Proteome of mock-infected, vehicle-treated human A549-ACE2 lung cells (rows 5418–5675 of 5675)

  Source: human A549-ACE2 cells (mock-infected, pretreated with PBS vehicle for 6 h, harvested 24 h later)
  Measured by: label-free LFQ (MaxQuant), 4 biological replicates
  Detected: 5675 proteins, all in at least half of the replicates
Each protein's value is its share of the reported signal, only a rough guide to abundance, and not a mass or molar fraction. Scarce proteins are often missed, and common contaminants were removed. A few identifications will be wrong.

  RALGAPA1  8 ppm
  AHCYL2  8 ppm, seen in 3 of 4
  DTWD1  7.9 ppm
  CGREF1  7.9 ppm, seen in 3 of 4
  SRGN  7.9 ppm, seen in 3 of 4
  MAP3K7  7.9 ppm, seen in 3 of 4
  TAF9  7.9 ppm, seen in 3 of 4
  GTPBP6  7.9 ppm, seen in 2 of 4
  HAUS3  7.9 ppm
  MFHAS1  7.8 ppm
  STEAP2  7.8 ppm, seen in 3 of 4
  KIF13A  7.8 ppm
  SAMD11  7.8 ppm
  LRRC14  7.8 ppm
  UAP1  7.8 ppm, seen in 2 of 4
  DNAJB2  7.8 ppm
  ENPP1  7.8 ppm, seen in 3 of 4
  TRIM3  7.7 ppm, seen in 2 of 4
  CDC45  7.7 ppm
  CMTR2  7.7 ppm
  MAPKAP1  7.7 ppm, seen in 3 of 4
  DPYSL4  7.7 ppm, seen in 3 of 4
  DPH2  7.6 ppm
  ATM  7.6 ppm, seen in 3 of 4
  SARM1  7.6 ppm
  MRPL34  7.6 ppm, seen in 2 of 4
  RAB33B  7.6 ppm
  ZMYM4  7.6 ppm, seen in 3 of 4
  KIF3C  7.6 ppm
  CINP  7.6 ppm
  CARD8  7.6 ppm
  KAT8  7.6 ppm, seen in 2 of 4
  CGN  7.5 ppm, seen in 3 of 4
  DIPK2A  7.5 ppm, seen in 2 of 4
  DPH1  7.5 ppm, seen in 3 of 4
  ABCD4  7.5 ppm
  BEND3  7.5 ppm
  SMIM20  7.5 ppm, seen in 2 of 4
  KMT2A  7.4 ppm
  C2orf69  7.4 ppm, seen in 2 of 4
  SKA1  7.4 ppm
  TTL  7.4 ppm
  BTN2A1  7.4 ppm
  KDM3A  7.4 ppm
  FZD6  7.4 ppm, seen in 2 of 4
  MAN2B1  7.4 ppm, seen in 2 of 4
  ALG10/ALG10B  7.4 ppm, seen in 2 of 4
  COL4A1  7.4 ppm
  RRP36  7.4 ppm, seen in 2 of 4
  FANCG  7.3 ppm, seen in 3 of 4
  ERCC5  7.3 ppm, seen in 3 of 4
  TDRP  7.3 ppm, seen in 3 of 4
  AGO1/AGO4  7.3 ppm, seen in 3 of 4
  KIFAP3  7.3 ppm
  TEP1  7.3 ppm
  CDCA3  7.3 ppm, seen in 2 of 4
  NAT1  7.2 ppm
  MRPL41  7.2 ppm, seen in 2 of 4
  HPS5  7.2 ppm
  BIRC5  7.2 ppm, seen in 2 of 4
  NAT14  7.2 ppm, seen in 3 of 4
  TRAF6  7.2 ppm, seen in 3 of 4
  TCEAL3/TCEAL6/TCEAL5  7.1 ppm
  DTWD2  7.1 ppm, seen in 2 of 4
  IFFO2  7 ppm
  EMC6  7 ppm, seen in 2 of 4
  LIMA1  7 ppm, seen in 3 of 4
  IPO13  7 ppm, seen in 3 of 4
  NHSL1  7 ppm
  THYN1  7 ppm, seen in 2 of 4
  HUS1  7 ppm, seen in 2 of 4
  GLRX2  7 ppm, seen in 2 of 4
  CCDC186  7 ppm
  CDH4  6.9 ppm, seen in 3 of 4
  PARP14  6.9 ppm, seen in 2 of 4
  IL10RB  6.9 ppm, seen in 3 of 4
  ZBTB7B  6.9 ppm, seen in 2 of 4
  MED31  6.9 ppm
  TBC1D10A  6.8 ppm
  C3orf38  6.8 ppm, seen in 2 of 4
  INTS12  6.8 ppm, seen in 2 of 4
  SETD1A  6.7 ppm
  SINHCAF  6.7 ppm, seen in 3 of 4
  TAF1  6.7 ppm
  MCL1  6.6 ppm, seen in 2 of 4
  PDXP  6.6 ppm, seen in 3 of 4
  VSIR  6.6 ppm, seen in 2 of 4
  AMZ2  6.6 ppm, seen in 2 of 4
  TTC9C  6.5 ppm, seen in 2 of 4
  AGA  6.5 ppm
  DDR1  6.5 ppm, seen in 2 of 4
  SH3D19  6.5 ppm, seen in 2 of 4
  MED17  6.5 ppm, seen in 2 of 4
  USF2  6.5 ppm, seen in 2 of 4
  BMPR1A  6.5 ppm
  ALKBH1  6.4 ppm, seen in 2 of 4
  F8A1  6.4 ppm, seen in 2 of 4
  POT1  6.4 ppm, seen in 3 of 4
  VTI1A  6.4 ppm
  GATB  6.3 ppm, seen in 2 of 4
  STK38L  6.3 ppm
  MEA1  6.3 ppm, seen in 2 of 4
  C2orf76  6.3 ppm, seen in 2 of 4
  POLR3H  6.3 ppm, seen in 3 of 4
  VPS37C  6.2 ppm, seen in 2 of 4
  PMS2  6.2 ppm, seen in 3 of 4
  ANKS1A  6.2 ppm, seen in 2 of 4
  MEN1  6.2 ppm, seen in 2 of 4
  BCL3  6.1 ppm, seen in 2 of 4
  PLEKHA6  6.1 ppm, seen in 2 of 4
  TMEM106C  6.1 ppm, seen in 3 of 4
  FKBP14  6 ppm, seen in 2 of 4
  ASMTL  6 ppm, seen in 2 of 4
  DHRSX  6 ppm
  DHRS1  6 ppm, seen in 3 of 4
  TTPAL  6 ppm, seen in 2 of 4
  TUT4  6 ppm
  FEM1B  6 ppm
  SLC15A4  5.9 ppm, seen in 2 of 4
  RAB23  5.9 ppm, seen in 2 of 4
  IFT172  5.9 ppm, seen in 2 of 4
  CLK1  5.8 ppm, seen in 2 of 4
  MFSD1  5.8 ppm, seen in 2 of 4
  PLEKHA7  5.8 ppm, seen in 2 of 4
  MED24  5.8 ppm, seen in 2 of 4
  MTG1  5.8 ppm, seen in 2 of 4
  ARRDC3  5.8 ppm
  CLK4  5.8 ppm
  TJAP1  5.7 ppm, seen in 2 of 4
  ANKRD39  5.7 ppm, seen in 2 of 4
  TAMM41  5.7 ppm, seen in 2 of 4
  RBM5  5.7 ppm, seen in 3 of 4
  ABL1  5.6 ppm, seen in 2 of 4
  FAM219A  5.6 ppm, seen in 2 of 4
  RMI1  5.6 ppm
  OCC1  5.6 ppm, seen in 2 of 4
  PIK3CB  5.6 ppm
  CDR2L  5.5 ppm, seen in 2 of 4
  POGLUT1  5.5 ppm, seen in 2 of 4
  COMMD7  5.4 ppm, seen in 2 of 4
  C1orf174  5.4 ppm, seen in 2 of 4
  PEX6  5.4 ppm, seen in 2 of 4
  ARMC8  5.4 ppm, seen in 3 of 4
  SAMD1  5.4 ppm, seen in 2 of 4
  CEP20  5.4 ppm, seen in 2 of 4
  GMEB1  5.4 ppm, seen in 2 of 4
  GABRB3  5.4 ppm, seen in 2 of 4
  ABL2  5.4 ppm, seen in 2 of 4
  PIEZO1  5.4 ppm, seen in 2 of 4
  RBMS2  5.4 ppm, seen in 2 of 4
  PKD2  5.3 ppm, seen in 2 of 4
  MED7  5.3 ppm, seen in 2 of 4
  RIMKLB  5.3 ppm, seen in 3 of 4
  AP4M1  5.3 ppm, seen in 2 of 4
  TK2  5.2 ppm
  C18orf21  5.2 ppm
  HECTD4  5.1 ppm, seen in 2 of 4
  LONP2  5 ppm, seen in 2 of 4
  STEAP1  4.9 ppm, seen in 2 of 4
  WBP4  4.9 ppm, seen in 2 of 4
  SLC41A3  4.9 ppm, seen in 2 of 4
  RILPL1  4.9 ppm, seen in 2 of 4
  SLC25A46  4.8 ppm, seen in 2 of 4
  SERPINE2  4.8 ppm, seen in 3 of 4
  RABL3  4.8 ppm, seen in 2 of 4
  FBXO38  4.7 ppm, seen in 3 of 4
  GRK6  4.7 ppm, seen in 2 of 4
  UGT1A7/UGT1A9/UGT1A8  4.7 ppm, seen in 2 of 4
  HDAC3  4.7 ppm, seen in 2 of 4
  SNX24  4.7 ppm, seen in 2 of 4
  POLR1H  4.6 ppm, seen in 2 of 4
  GTF2H4  4.6 ppm, seen in 2 of 4
  INPP4B  4.6 ppm, seen in 3 of 4
  PTCD2  4.6 ppm, seen in 2 of 4
  GTF2H2C/GTF2H2  4.6 ppm, seen in 2 of 4
  ETFDH  4.5 ppm, seen in 2 of 4
  MTRF1L  4.5 ppm, seen in 2 of 4
  ORMDL3  4.5 ppm, seen in 2 of 4
  TTF1  4.4 ppm, seen in 2 of 4
  FEZ2  4.4 ppm, seen in 2 of 4
  PRKD1  4.4 ppm, seen in 2 of 4
  ROR1  4.4 ppm, seen in 2 of 4
  EHMT2  4.3 ppm, seen in 2 of 4
  VPS72  4.3 ppm, seen in 2 of 4
  R3HCC1  4.3 ppm, seen in 2 of 4
  SREK1IP1  4.3 ppm, seen in 2 of 4
  TRIM27  4.3 ppm, seen in 2 of 4
  MTFP1  4.3 ppm, seen in 2 of 4
  LAMTOR2  4.3 ppm, seen in 2 of 4
  DTNB  4.3 ppm, seen in 2 of 4
  MAGI3  4.2 ppm, seen in 2 of 4
  USP6NL  4.2 ppm, seen in 2 of 4
  NABP2  4.1 ppm, seen in 2 of 4
  PLEKHF2  4.1 ppm, seen in 2 of 4
  GRB14  4.1 ppm, seen in 2 of 4
  PAPPA  4.1 ppm, seen in 2 of 4
  RAD51C  4 ppm, seen in 2 of 4
  GTF2H3  4 ppm, seen in 2 of 4
  PMF1  4 ppm, seen in 2 of 4
  RAP1A  4 ppm, seen in 2 of 4
  ERICH1  4 ppm, seen in 2 of 4
  TGS1  3.9 ppm, seen in 2 of 4
  RNF10  3.9 ppm, seen in 2 of 4
  BAK1  3.9 ppm, seen in 2 of 4
  NDOR1  3.9 ppm, seen in 2 of 4
  INPP4A  3.9 ppm, seen in 2 of 4
  CDYL  3.9 ppm, seen in 2 of 4
  VPS39  3.9 ppm, seen in 2 of 4
  GNB1L  3.8 ppm, seen in 2 of 4
  DENND5B  3.8 ppm, seen in 2 of 4
  FHIP2B  3.8 ppm, seen in 2 of 4
  CENPM  3.8 ppm, seen in 2 of 4
  MFAP3  3.7 ppm, seen in 2 of 4
  WDR76  3.7 ppm, seen in 2 of 4
  TTC7A  3.7 ppm, seen in 2 of 4
  SLC12A6  3.7 ppm, seen in 2 of 4
  B3GALT6  3.7 ppm, seen in 2 of 4
  GLI2  3.7 ppm, seen in 2 of 4
  CIB1  3.6 ppm, seen in 2 of 4
  INO80C  3.6 ppm, seen in 2 of 4
  FPGS  3.6 ppm, seen in 2 of 4
  NAA16  3.6 ppm, seen in 2 of 4
  ZNF451  3.6 ppm, seen in 2 of 4
  QRSL1  3.5 ppm, seen in 2 of 4
  RINT1  3.5 ppm, seen in 2 of 4
  MCAT  3.5 ppm, seen in 2 of 4
  PRKAA2  3.5 ppm, seen in 2 of 4
  MOCS3  3.4 ppm, seen in 2 of 4
  TFAP4  3.4 ppm, seen in 2 of 4
  XRCC3  3.4 ppm, seen in 2 of 4
  PARS2  3.4 ppm, seen in 2 of 4
  USP40  3.4 ppm, seen in 2 of 4
  WDR41  3.3 ppm, seen in 2 of 4
  HERC5  3.3 ppm, seen in 2 of 4
  ZNF146  3.3 ppm, seen in 2 of 4
  HERPUD2  3.3 ppm, seen in 2 of 4
  MLX  3.2 ppm, seen in 2 of 4
  RNF7  3.2 ppm, seen in 2 of 4
  R3HCC1L  3.2 ppm, seen in 2 of 4
  ORC1  3.1 ppm, seen in 2 of 4
  HID1  3 ppm, seen in 2 of 4
  BCL7B  2.9 ppm, seen in 2 of 4
  KHK  2.9 ppm, seen in 2 of 4
  STAG1  2.9 ppm, seen in 2 of 4
  TRIM44  2.8 ppm, seen in 2 of 4
  CROT  2.7 ppm, seen in 2 of 4
  DCAF11  2.7 ppm, seen in 2 of 4
  UBE2F  2.6 ppm, seen in 2 of 4
  DHRS7B  2.6 ppm, seen in 2 of 4
  BICRA  2.6 ppm, seen in 2 of 4
  ARRDC1  2.5 ppm, seen in 2 of 4
  B4GALT3  2.5 ppm, seen in 2 of 4
  AGTPBP1  2.3 ppm, seen in 2 of 4
  TRAPPC10  2.2 ppm, seen in 2 of 4
  PIK3R2  2.1 ppm, seen in 2 of 4
  MTCL2  2 ppm, seen in 2 of 4
  TRMU  1.9 ppm, seen in 2 of 4
  CCDC61  1.9 ppm, seen in 2 of 4